**pgl (6-phosphogluconolactonase), Pseudomonas putida**

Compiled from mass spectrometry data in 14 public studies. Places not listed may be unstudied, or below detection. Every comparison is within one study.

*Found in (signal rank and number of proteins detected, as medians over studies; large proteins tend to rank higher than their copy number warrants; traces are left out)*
  cultured cells | #110 of 2100 (14 studies, middle half 71 to 520)

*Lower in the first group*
  acetate vs glucose as carbon source — Pseudomonas putida KT2440 wild-type strain cultures — 22× (n=3)
  glucose with acetate vs glucose alone — Pseudomonas putida KT2440 wild-type strain cultures — 2.3× (n=3)
  evolved strain LSM1 vs parental strain JE3692, both in high sugar mixture medium — cells of engineered Pseudomonas putida KT2440 strains — 1.5× (n=4)
  48 h vs 8 h in deepwell plates — Pseudomonas putida KT2440 engineered strain 2595 — 1.7× (n=3)
  acetate vs glucose as sole carbon source — rhamnolipid-producing Pseudomonas putida JAG1 (KT2440 derivative) cells grown in M9 mineral medium — 14× (n=5)